# Bos taurus Q1LZF3 UPF0449 protein C19orf25 homolog

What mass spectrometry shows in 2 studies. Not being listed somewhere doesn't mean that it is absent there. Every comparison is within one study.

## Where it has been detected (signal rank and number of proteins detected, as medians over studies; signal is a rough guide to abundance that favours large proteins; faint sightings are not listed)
  testis — #1500 of 4400 (1 study)
  MDBK cells — #2000 of 3100 (1 study)
  MDBK cells (Bos taurus with Caprine alphaherpesvirus 1) — #2000 of 3100 (1 study)